Title: A0A287K7G2 – Ribosomal_S7 domain-containing protein in Hordeum vulgare

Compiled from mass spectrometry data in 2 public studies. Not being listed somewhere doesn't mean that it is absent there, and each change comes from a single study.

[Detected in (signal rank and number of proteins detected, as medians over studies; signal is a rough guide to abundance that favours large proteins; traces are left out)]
* root	no. 210 of 1900 (1 study)
* root tip	no. 390 of 3900 (1 study)
* shoot	no. 270 of 1800 (1 study)

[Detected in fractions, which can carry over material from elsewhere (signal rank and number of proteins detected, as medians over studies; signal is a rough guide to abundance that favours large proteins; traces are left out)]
* root tip, chromosome-depleted fraction	no. 120 of 4200 (1 study)
* root tip, chromosomes	no. 140 of 3400 (1 study)